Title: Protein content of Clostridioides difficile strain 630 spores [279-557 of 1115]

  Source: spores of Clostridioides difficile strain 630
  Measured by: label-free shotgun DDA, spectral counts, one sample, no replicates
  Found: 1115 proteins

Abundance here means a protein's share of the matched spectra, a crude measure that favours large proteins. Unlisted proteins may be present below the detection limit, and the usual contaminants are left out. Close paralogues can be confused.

gene	description	amount (%)
copB	Copper(I)-transporting ATPase	0.1
SAMEA1710456_02606	Nicotinate phosphoribosyltransferase	0.1
KRQ00_000080	OmpA family protein	0.1
purH_3	5-aminoimidazole-4-carboxamide ribonucleotide transformylase	0.1
rplE	Large ribosomal subunit protein uL5	0.1
pepF	Oligopeptidase F	0.1
mlpA	Putative peptidase, M16 family	0.1
tkt'_2	Transketolase	0.1
ptsP	Phosphoenolpyruvate-protein phosphotransferase	0.1
KRM00_002990	4-hydroxyphenylacetate degradation bifunctional isomerase/decarboxylase	0.1
SAMEA1402366_00244	L-threonine 3-dehydrogenase	0.094
nifV	Homocitrate synthase	0.094
SAMEA3375112_01627	V-type ATP synthase subunit I	0.094
metF	Methylenetetrahydrofolate reductase	0.094
glyQ	Glycine--tRNA ligase alpha subunit	0.094
cobT	Nicotinate-nucleotide--dimethylbenzimidazole phosphoribosyltransferase	0.094
KRQ00_000526	Riboflavin biosynthesis protein	0.094
iscS1	Cysteine desulfurase	0.094
plsX	Phosphate acyltransferase	0.094
nudF	ADP-ribose pyrophosphatase	0.094
tig	Trigger factor	0.094
KRQ00_002100	M20/M25/M40 family metallo-hydrolase	0.094
fbp	Fructose-1,6-bisphosphatase class 3	0.094
npdA	NAD-dependent protein deacetylase	0.094
ypsC	Class I SAM-dependent RNA methyltransferase	0.094
BN1095_590008	Dehydrogenase	0.094
yqhT	Xaa-Pro dipeptidase	0.094
acnB	Aconitate hydratase	0.094
SAMEA1402366_02690	Sporulation protein	0.094
bcrB	2-hydroxyacyl-CoA dehydratase	0.094
KRQ00_000988	PLP-dependent aminotransferase family protein	0.094
potA_3	Spermidine/putrescine import ATP-binding protein PotA	0.094
BN1095_140029	37-kD nucleoid-associated bacterial protein	0.094
NCTC13307_04191	Metallo-beta-lactamase family protein	0.088
eutE	Acetaldehyde dehydrogenase (Acetylating)	0.088
pheS	Phenylalanine--tRNA ligase alpha subunit	0.088
rpsF	Small ribosomal subunit protein bS6	0.088
nitA	Nitrilase	0.088
BN1095_430061	AAA family ATPase	0.088
ydeM_3	Radical SAM-family protein	0.088
ftsZ	Cell division protein FtsZ	0.088
eutC	Ethanolamine ammonia-lyase small subunit	0.088
purC	Phosphoribosylaminoimidazole-succinocarboxamide synthase	0.088
rpsE	Small ribosomal subunit protein uS5	0.088
BN1095_650003	Cellobiose-phosphate degrading protein	0.088
rplB	Large ribosomal subunit protein uL2	0.088
murB	UDP-N-acetylenolpyruvoylglucosamine reductase	0.088
spoIIIAA	Stage III sporulation protein AA	0.088
tauB	ABC superfamily ATP binding cassette transporter, ABC protein	0.088
rpsD	Small ribosomal subunit protein uS4	0.088
yceC	Putative stress adaptation protein	0.088
grsB	Amino acid adenylation domain-containing protein	0.088
spoIIAB	Anti-sigma F factor	0.088
SAMEA1402399_00285	CRISPR-associated ATP-dependent helicase	0.088
clpX	ATP-dependent Clp protease ATP-binding subunit ClpX	0.088
A8DEZ8	Proline racemase	0.088
moeZ	Thiamine biosynthesis protein	0.088
cysK	Cysteine synthase	0.088
A0A9P4D8J2	Farnesyl diphosphate synthase	0.088
coaBC	Coenzyme A biosynthesis bifunctional protein CoaBC	0.088
cobB_2	Cobyrinate a,c-diamide synthase	0.088
guaB	Inosine 5-monophosphate dehydrogenase	0.088
ftsY	Signal recognition particle receptor FtsY	0.088
BN1095_340328	Dehydrogenase	0.088
sspA	Alpha/beta-type small acid-soluble spore protein	0.088
pip	Proline iminopeptidase	0.082
lplJ	lipoate--protein ligase	0.082
aroD	3-dehydroquinate dehydratase	0.082
fchA	Methenyltetrahydrofolate cyclohydrolase (5,10-methenyltetrahydrofolate 5-hydrolase)	0.082
mdh	Iron-containing alcohol dehydrogenase	0.082
KRM00_001796	ATPase	0.082
BN1095_340039	Putative RNA-binding protein	0.082
ccpA	Catabolite control protein	0.082
carA	Carbamoyl phosphate synthase small chain	0.082
cinA	Putative competence-damage inducible protein	0.082
spoVFB	Dipicolinate synthase subunit B	0.082
BN1095_340190	Fis family transcriptional regulator	0.082
msrA	Multifunctional fusion protein	0.082
dltA	D-alanine--D-alanyl carrier protein ligase	0.082
KRQ00_000276	GNAT family N-acetyltransferase	0.082
flr	Flavoredoxin	0.082
BN1095_20236	Uncharacterized protein	0.082
BN1095_450079	FAD-binding oxidoreductase	0.082
ramA_1	Carbon-nitrogen hydrolase	0.082
KRQ00_002315	ATP-binding protein	0.082
BN1095_340080	CBS domain protein	0.082
KRM00_001981	AAA family ATPase	0.082
folP	Dihydropteroate synthase	0.082
glnF	RNA polymerase factor sigma-54	0.082
spoVT	Stage V sporulation protein T	0.082
yrrO	Putative hydrolase	0.082
cshA	ATP-dependent RNA helicase CshA	0.082
A0AAN6A5J3	Sigma 54-interacting transcriptional regulator	0.082
fabD	Malonyl CoA-acyl carrier protein transacylase	0.082
rqcH	Rqc2 homolog RqcH	0.082
murF	UDP-N-acetylmuramoyl-tripeptide--D-alanyl-D-alanine ligase	0.082
bglC	6-phospho-beta-glucosidase	0.082
topB2	DNA topoisomerase 3	0.082
gltX	Glutamate--tRNA ligase	0.082
fgs	Dihydrofolate synthase/folylpolyglutamate synthase	0.082
dnaB	Replicative DNA helicase	0.082
scpC_2	Acetyl-CoA hydrolase/transferase family protein	0.082
ybeZ	PhoH-like protein	0.082
hisF	Imidazole glycerol phosphate synthase subunit HisF	0.082
hisA	1-(5-phosphoribosyl)-5-[(5-phosphoribosylamino)methylideneamino] imidazole-4-carboxamide isomerase	0.082
serB	phosphoserine phosphatase	0.082
ansB	asparaginase	0.082
BN1095_520017	N-acetyldiaminopimelate deacetylase	0.075
galE	UDP-glucose 4-epimerase	0.075
pduL	Phosphate propanoyltransferase	0.075
BN1095_340131	Putative muramoyltetrapeptide carboxypeptidase, S66 family	0.075
gbeA	1,4-alpha-glucan branching enzyme	0.075
KRM00_000670	Diphthine--ammonia ligase	0.075
sodA	Superoxide dismutase	0.075
rpsI	Small ribosomal subunit protein uS9	0.075
fabK	Probable nitronate monooxygenase	0.075
KRM00_003069	Membrane protein	0.075
KRQ00_002237	DUF3298 domain-containing protein	0.075
BN1095_810009	Spore coat associated protein CotJA	0.075
BN1095_340284	Acetyltransferase, GNAT family	0.075
purF	Amidophosphoribosyltransferase	0.075
KRM00_001838	Alanine racemase	0.075
atpC	ATP synthase, subunit C	0.075
yhaX	Cof-like hydrolase	0.075
rlmB	23S rRNA methyltransferase	0.075
NCTC13307_00846	TPR domain-containing protein	0.075
deoB	Phosphopentomutase	0.075
purC_1	phosphoribosylaminoimidazolesuccinocarboxamide synthase	0.075
KRQ00_003611	cysteine-S-conjugate beta-lyase	0.075
KRQ00_003440	Sigma 54-interacting transcriptional regulator	0.075
fabH	Beta-ketoacyl-[acyl-carrier-protein] synthase III	0.075
serS	Serine--tRNA ligase	0.075
atpE	V-type proton ATPase subunit E	0.075
hflX_1	GTPase HflX	0.075
asnA	Aspartate--ammonia ligase	0.075
serA	D-3-phosphoglycerate dehydrogenase	0.075
pcrA	ATP-dependent DNA helicase PcrA	0.075
kojP_1	Glycoside hydrolase family 65 protein	0.075
galU	UTP--glucose-1-phosphate uridylyltransferase	0.075
KRM00_001994	Transporter substrate-binding domain-containing protein	0.075
cfa	Class I SAM-dependent methyltransferase	0.075
cobQ	Cobyric acid synthase	0.075
SAMEA1402366_00433	Radical SAM protein	0.075
ttdA	Fumarate hydratase	0.069
BN1095_500048	Acetyltransferase YhhY	0.069
mrp	Iron-sulfur cluster carrier protein	0.069
trxB_4	Thioredoxin reductase	0.069
KRQ00_001233	Glycine/sarcosine/betaine reductase component B subunit	0.069
KRQ00_000254	DEAD/DEAH box helicase	0.069
minD	Septum site-determining protein MinD	0.069
aroE_1	Shikimate dehydrogenase (NADP(+))	0.069
fabG	3-oxoacyl-[acyl-carrier-protein] reductase	0.069
yheS_2	ABC transporter ATP-binding protein	0.069
KRM00_000603	Amidase domain-containing protein	0.069
KRM00_000462	Dipeptidase	0.069
copA_1	Copper-exporting P-type ATPase	0.069
rex	Redox-sensing transcriptional repressor Rex	0.069
engD	Ribosome-binding ATPase YchF	0.069
SAMEA1402366_02940	Transmembrane protein	0.069
rpsA	30S ribosomal protein S1	0.069
noc	DNA-binding protein Spo0J-like	0.069
selD	Selenide, water dikinase	0.069
hrcA	Heat-inducible transcription repressor HrcA	0.069
bioB_2	Biotin synthase	0.069
hpf	Ribosome hibernation promoting factor	0.069
rbo	Desulfoferrodoxin	0.069
yabG	Sporulation peptidase YabG	0.069
dnaN	Beta sliding clamp	0.069
nrnA_2	Cyclic-di-AMP phosphodiesterase	0.069
dapF	Diaminopimelate epimerase	0.069
BN1095_480013	Penicillin-binding protein 1A	0.069
cobD_1	Aminotransferase	0.069
BN1095_210092	DNA-(apurinic or apyrimidinic site) lyase	0.069
BN1095_20004	Aminotransferase, class V	0.069
KRQ00_002389	Alpha/beta hydrolase	0.069
hisI	Histidine biosynthesis bifunctional protein HisIE	0.069
dxs_2	1-deoxy-D-xylulose-5-phosphate synthase	0.069
uvrB	UvrABC system protein B	0.069
pyk	Pyruvate kinase	0.069
kynB	Cyclase	0.069
recJ	Single-stranded-DNA-specific exonuclease RecJ	0.069
mtaB	Threonylcarbamoyladenosine tRNA methylthiotransferase MtaB	0.069
trmE	tRNA modification GTPase MnmE	0.069
addB	ATP-dependent helicase/deoxyribonuclease subunit B	0.069
mutS2_2	Endonuclease MutS2	0.069
KRQ00_000804	YicC family protein	0.069
KRQ00_000517	DNA translocase FtsK	0.069
leuS	Leucine--tRNA ligase	0.069
addA	ATP-dependent helicase/nuclease subunit A	0.069
yacL	Membrane protein	0.069
ssuA	ABC transporter alkanesulfonates-family extracellular solute-binding protein	0.069
lysC	Aspartokinase	0.069
opuCA	Quaternary amine transport ATP-binding protein	0.069
KRM00_001718	Hydrolase beta-lactamase-like	0.063
ssb	Single-stranded DNA-binding protein	0.063
hydA	4Fe-4S dicluster domain-containing protein	0.063
fabF	3-oxoacyl-[acyl-carrier-protein] synthase 2	0.063
pyrE	Orotate phosphoribosyltransferase	0.063
glgC	Glucose-1-phosphate adenylyltransferase	0.063
yhfP	Quinone oxidoreductase YhfP	0.063
purR	Pur operon repressor	0.063
guaB_2	CBS domain protein	0.063
cbiF	Cobalt-precorrin-4 C(11)-methyltransferase	0.063
aroB_2	3-dehydroquinate synthase	0.063
cst2_2	CRISPR-associated regulatory protein Cst2	0.063
yjaB_2	Putative acetyltransferase	0.063
alr	Alanine racemase	0.063
preA	Dihydroorotate dehydrogenase B (NAD(+)), catalytic subunit	0.063
nusA	Transcription termination/antitermination protein NusA	0.063
yedF	Selenium metabolism protein YedF	0.063
thrB	Homoserine kinase	0.063
panE	2-dehydropantoate 2-reductase	0.063
KRM00_001788	DUF6398 domain-containing protein	0.063
yceH	Tellurite associated resistance protein	0.063
eutA	Reactivating factor for ethanolamine ammonia lyase	0.063
aroA	3-phosphoshikimate 1-carboxyvinyltransferase	0.063
BN1095_20048	ABC transporter iron-family extracellular solute-binding protein	0.063
etfA	Electron transfer flavoprotein large subunit	0.063
atpG	ATP synthase gamma chain	0.063
BN1095_350007	Uncharacterized protein	0.063
BN1095_340130	Amidohydrolase	0.063
BN1096_520602	Putative multiprotein-complex assembly TPR repeat-containing protein	0.063
mtlD	Mannitol-1-phosphate 5-dehydrogenase	0.063
rnhB	Ribonuclease HII	0.063
dnaA	Chromosomal replication initiator protein DnaA	0.063
rplI	Large ribosomal subunit protein bL9	0.063
pgdS	Gamma-DL-glutamyl hydrolase	0.063
pilT	Twitching motility protein PilT	0.063
BN1095_210006	2-oxoglutarate-acceptor oxidoreductase subunit OorD	0.063
A0A069AMK1	Alanine--tRNA ligase	0.063
mnmH	tRNA 2-selenouridine(34) synthase MnmH	0.063
BN1096_580040	Uncharacterized protein	0.063
ampS	Aminopeptidase	0.063
BN1095_340133	Cysteine hydrolase	0.056
cotJB	CotJB protein	0.056
tkt_1	Transketolase, N-terminal (Sedoheptulose-7-phosphate:D-glyceraldehyde-3-phosphate glycolaldehydetransferase)	0.056
KRM00_002138	NAD(P)-binding protein	0.056
hpdB	4-hydroxyphenylacetate decarboxylase glycyl radical subunit	0.056
rpsJ	Small ribosomal subunit protein uS10	0.056
pflE	Trans-4-hydroxy-L-proline dehydratase activating enzyme	0.056
KRQ00_002121	Peptidylprolyl isomerase	0.056
lpd_2	Dihydrolipoyl dehydrogenase	0.056
pepT_3	Peptidase T	0.056
rplD	Large ribosomal subunit protein uL4	0.056
aroC	Chorismate synthase	0.056
BN1095_560018	D-aminoacylase	0.056
aroK	Shikimate kinase	0.056
srrA_3	Stage 0 sporulation protein A homolog	0.056
tpi	Triosephosphate isomerase	0.056
ktrA	Ktr system potassium uptake protein A	0.056
BN1095_440172	DUF1540 domain-containing protein	0.056
KRQ00_001616	Peptidase M20 domain-containing protein 2	0.056
KRQ00_000880	Cell wall-binding protein Cwp29	0.056
BN1096_690058	CDP-glycerol:poly(Glycerophosphate) glycerophosphotransferase	0.056
BN1095_210005	ATP-binding protein	0.056
nusG	Transcription termination/antitermination protein NusG	0.056
carB	Carbamoyl phosphate synthase large chain	0.056
SAMEA1402366_02024	Peptidase	0.056
SAMEA1710456_02531	Lipoprotein	0.056
rimO	Ribosomal protein uS12 methylthiotransferase RimO	0.056
KRM00_001688	UDP-glucose 6-dehydrogenase	0.056
KRM00_000635	DNA-binding transcriptional repressor MngR	0.056
KRM00_002367	Uncharacterized protein conserved in bacteria	0.056
ribBA	Riboflavin biosynthesis protein RibBA	0.056
prfA	Peptide chain release factor 1	0.056
BN1095_450037	Uncharacterized protein	0.056
khpB	RNA-binding protein KhpB	0.056
KRQ00_003661	ABC transporter permease subunit	0.056
yulF	1,5-anhydro-D-fructose reductase	0.056
sbcD	Nuclease SbcCD subunit D	0.056
ftsH1	ATP-dependent zinc metalloprotease FtsH	0.056
fmt	Methionyl-tRNA formyltransferase	0.056
yhbU_2	Protease	0.056
dpaA	Dipicolinate synthase subunit A	0.056
ugtP_3	Glycosyl transferase family protein	0.056
xerD2	Tyrosine recombinase	0.056
ugpC_1	ABC transporter sugar-family ATP-binding protein	0.05
pyrH	Uridylate kinase	0.05
ubiG	3-demethylubiquinone-9 3-methyltransferase	0.05